Title: Equus caballus SERPINA6 (Corticosteroid-binding globulin)

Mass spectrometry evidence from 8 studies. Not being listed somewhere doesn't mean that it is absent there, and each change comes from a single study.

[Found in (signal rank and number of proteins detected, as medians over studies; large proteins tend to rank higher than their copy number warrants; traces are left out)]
- blood plasma; no. 70 of 130 (1 study)
- synovial fluid; no. 83 of 170 (1 study)
- uterine fluid; no. 200 of 360 (1 study)
- common digital extensor tendon; no. 1100 of 3800 (1 study)
- deep digital flexor tendon; no. 1200 of 3900 (1 study)
- superficial digital flexor tendon; no. 1500 of 4600 (1 study)
- right atrium; no. 1400 of 3900 (2 studies, 1200 to 1700)
- left atrium; no. 1300 of 3100 (3 studies, 850 to 1900)
- right ventricle; no. 1800 of 4600 (1 study)
- left ventricle; no. 2100 of 3600 (2 studies, 1700 to 2400)

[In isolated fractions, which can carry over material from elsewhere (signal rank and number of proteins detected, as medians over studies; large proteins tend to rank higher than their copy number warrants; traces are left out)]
- blood plasma, depleted of abundant proteins; no. 120 of 930 (1 study)